# Arabidopsis thaliana Cytochrome P450 71B7 (CYP71B7)

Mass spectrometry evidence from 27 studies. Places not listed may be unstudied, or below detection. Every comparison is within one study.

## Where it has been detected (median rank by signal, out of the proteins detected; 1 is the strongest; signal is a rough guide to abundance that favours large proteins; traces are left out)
* leaf trichomes  no. 220 of 940 (1 study)
* leaf epidermis  no. 470 of 3700 (1 study)
* leaf epidermis (Arabidopsis thaliana with Fusarium graminearum)  no. 520 of 3600 (1 study)
* rosette  no. 1300 of 4600 (2 studies, 940 to 1600)
* root  no. 2100 of 7100 (4 studies, 490 to 3200)
* shoot  no. 1700 of 4400 (5 studies, 540 to 2100)
* leaf  no. 1700 of 3100 (5 studies, 850 to 2100)
* whole plant  no. 2200 of 4600 (5 studies, 1300 to 6200)
* seedling  no. 2600 of 4500 (6 studies, 1500 to 4200)

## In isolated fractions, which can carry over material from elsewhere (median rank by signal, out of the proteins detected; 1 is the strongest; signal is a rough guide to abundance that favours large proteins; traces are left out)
* root, plasma membrane  no. 1400 of 4800 (1 study)

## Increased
* leaves of 28-day-old Arabidopsis thaliana plants | pNHP2 line vs wild type | 1.5x (n=3)
* shoots of 14-day-old Arabidopsis thaliana seedlings grown on MS Gelzan plates | proUBQ10::sfGFP-MfnG (OMY-producing) vs wild type | 1.7x (n=3)

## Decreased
* seedlings of Arabidopsis thaliana Col-0 | 150 mM NaCl for 2 days vs untreated, in Col-0 | 1.7x (n=3)

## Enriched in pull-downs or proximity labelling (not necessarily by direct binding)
* click-enriched newly synthesized proteins from Arabidopsis thaliana seedlings | AHA-labelled click enrichment vs no-AHA control | 2.7x (n=4)

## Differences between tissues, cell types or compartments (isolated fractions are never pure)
* Arabidopsis thaliana | purified trichomes vs trichome-depleted leaf | quantified only in Purified trichomes (n=4)